Pseudomonas putida PP_0614 (N-carbamoyl-beta-alanine amidohydrolase, putative) [Q88Q81]

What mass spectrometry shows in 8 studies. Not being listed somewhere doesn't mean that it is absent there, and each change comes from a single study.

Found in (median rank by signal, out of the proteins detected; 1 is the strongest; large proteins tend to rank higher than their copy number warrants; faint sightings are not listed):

* cultured cells | rank 880 of 2100 (7 studies, 390 to 1800)

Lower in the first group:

* L-malate added to D-alanine vs D-alanine alone [engineered Pseudomonas putida KT2440 strain grown in M9 minimal medium]: quantified only in alanine (n=3)
* isoprenol vs no isoprenol [Pseudomonas putida KT2440 strain HGL0500 cultured in M9 glucose medium]: quantified only in 0500 no isoprenol (n=3)
* 50 uM PQQ vs DMSO, start-phase culture [Pseudomonas putida KT2440 cells]: 1.7-fold (n=4)
* acetate-evolved clone vs parental strain, both grown in 100 mM acetate [genome-reduced Pseudomonas putida KT2440 SEM1.4 cells grown on acetate minimal medium]: 2.5-fold (n=4)
* gacA E197K and fabB L77P double mutant vs parental strain, both grown in 100 mM acetate [genome-reduced Pseudomonas putida KT2440 SEM1.4 cells grown on acetate minimal medium]: 2.3-fold (n=4)